**Acetyl-CoA carboxylase, biotin carboxylase, putative (SAOUHSC_01709), Staphylococcus aureus**

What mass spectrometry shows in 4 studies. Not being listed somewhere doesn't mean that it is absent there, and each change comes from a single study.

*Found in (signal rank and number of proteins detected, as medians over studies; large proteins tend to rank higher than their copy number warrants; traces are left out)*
  cultured cells	no. 1000 of 1600 (3 studies, 830 to 1100)

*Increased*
  Staphylococcus aureus USA300 JE2 strains grown in Mueller-Hinton broth; monensin-resistant mutant 1 vs susceptible parent strain: 1.3-fold (n=2)

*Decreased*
  Staphylococcus aureus USA300 JE2 strains grown in Mueller-Hinton broth; monensin-resistant mutant 2 vs susceptible parent strain: 1.8-fold (n=2)
  Staphylococcus aureus USA300 JE2 strains grown in Mueller-Hinton broth; monensin-resistant mutant 4 vs susceptible parent strain: 2.5-fold (n=2)
  Staphylococcus aureus NCTC 8325 cultures in stationary growth phase; 3.13 µM I16 vs DMSO, stationary phase: 2.4-fold (n=3)